**Drosophila melanogaster drk, Growth factor receptor-bound protein 2**

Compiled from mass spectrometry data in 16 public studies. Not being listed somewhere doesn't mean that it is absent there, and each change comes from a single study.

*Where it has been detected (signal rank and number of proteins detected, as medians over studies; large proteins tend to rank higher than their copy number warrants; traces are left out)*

S2R+ cells: no. 360 of 4200 (1 study)
prepupa: no. 960 of 6900 (1 study)
head: no. 1200 of 5300 (3 studies, 380 to 2200)
larva: no. 1300 of 5100 (2 studies, 1000 to 1600)
testis: no. 1400 of 5700 (1 study)
female reproductive tract: no. 850 of 1700 (1 study)
S2 cells: no. 770 of 1400 (1 study)
S2 cells (Drosophila melanogaster with Cricket paralysis virus): no. 780 of 1400 (1 study)
preblastoderm embryo extract: no. 1100 of 2500 (1 study)
whole body: no. 1700 of 4900 (2 studies, 1200 to 2200)
embryo: no. 1100 of 1600 (1 study)
midgut: no. 1400 of 2400 (1 study)
flight muscle: no. 1300 of 2200 (1 study)

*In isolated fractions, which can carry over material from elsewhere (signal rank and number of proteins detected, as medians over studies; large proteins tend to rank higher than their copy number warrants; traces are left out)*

L2-4 cells, cytoplasm: no. 550 of 3300 (1 study)
L2-4 cells, membranes: no. 770 of 3900 (1 study)
L2-4 cells, chromatin: no. 760 of 3400 (1 study)
L2-4 cells, soluble nuclear extract: no. 950 of 3800 (1 study)

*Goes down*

POLγ exonuclease-deficient mtDNA mutator vs tamas wild-type control [fat body of third instar Drosophila melanogaster larvae]: 1.9× (n=4)

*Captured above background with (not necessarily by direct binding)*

MIM-Emerald pull-down vs yw control pull-down [anti-GFP pull-downs from salivary glands of third instar Drosophila melanogaster larvae]: 5.3× (n=4)